Title: Effect of tick-borne encephalitis virus infection on proteins co-purifying with GFP-tagged NUP153 in human HEK293T cells

HEK293T cells expressing eGFP-tagged NUP153 were either mock-infected or infected with tick-borne encephalitis virus (TBEV) for 24 hours, and NUP153-associated proteins were captured with GFP-binding nanobody beads and identified by label-free mass spectrometry. TBEV is an orthoflavivirus that remodels endoplasmic reticulum membranes to translate and replicate its RNA genome. Comparing the two conditions asks whether infection changes the host proteins found with NUP153.

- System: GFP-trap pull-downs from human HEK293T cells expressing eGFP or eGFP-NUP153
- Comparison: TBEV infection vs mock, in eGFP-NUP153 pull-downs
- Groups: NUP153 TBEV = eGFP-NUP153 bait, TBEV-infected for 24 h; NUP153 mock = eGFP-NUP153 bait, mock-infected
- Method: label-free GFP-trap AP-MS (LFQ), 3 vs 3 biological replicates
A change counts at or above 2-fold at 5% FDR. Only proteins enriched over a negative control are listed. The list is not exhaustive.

Of 278 proteins tested, 1 was higher and 1 lower in “NUP153 TBEV” than in “NUP153 mock”.

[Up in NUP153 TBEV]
gene	protein_name	factor	consistent_replicates
HSPA5	Endoplasmic reticulum chaperone BiP	2.6×	3/3

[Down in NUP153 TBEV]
gene	protein	factor	consistent_replicates
CLTA	Clathrin light chain A	2.1×	3/3

The ER chaperone BiP (HSPA5) is higher in the infected captures; BiP is induced by the unfolded protein response that flavivirus replication on the ER commonly triggers. A shift like this in a pull-down can reflect more of the protein in the infected cells rather than stronger binding to NUP153. Viral proteins are not part of this comparison.